**Myosin-IIIa (MYO3A), Homo sapiens**

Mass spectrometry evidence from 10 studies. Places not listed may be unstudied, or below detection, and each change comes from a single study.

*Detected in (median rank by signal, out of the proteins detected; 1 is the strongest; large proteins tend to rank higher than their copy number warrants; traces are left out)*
• stem cell-derived cardiomyocyte aggregates: no. 2400 of 4000 (1 study)
• blastocyst: no. 3500 of 5800 (1 study)
• HUVEC-CS cells: no. 3900 of 5900 (1 study)
• COR-L24 cells: no. 5100 of 8500 (1 study)

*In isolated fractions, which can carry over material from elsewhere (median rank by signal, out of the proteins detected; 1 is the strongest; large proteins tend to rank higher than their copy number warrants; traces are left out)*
• aorta, anion exchange late peak: no. 52 of 1700 (1 study)
• Jurkat cells, SMA-resistant membranes: no. 110 of 1500 (1 study)
• K562 cells, SMA-resistant membranes: no. 77 of 710 (1 study)
• MDA-MB-231 cells, mitochondria: no. 180 of 2100 (1 study)
• T47D cells, mitochondria: no. 280 of 2100 (1 study)
• MCF-12F cells, mitochondria: no. 370 of 2100 (1 study)

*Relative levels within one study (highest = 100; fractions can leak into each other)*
• COG-LL-402h cells 100, 380 cells 59, NALL-1 cells 44, MN-60 cells 28, down to COG-LL-355h cells 4

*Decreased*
• human MHH-ES-1 Ewing sarcoma cells with doxycycline-inducible EWSR1-FLI1 shRNA; doxycycline-induced EWSR1-FLI1 knockdown vs untreated: 2.3x (n=3)

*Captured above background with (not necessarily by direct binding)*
• BioID proximity-labelled proteins from human T-REx HEK293 cells; NS4B BioID vs negative control: 5.6x (n=4)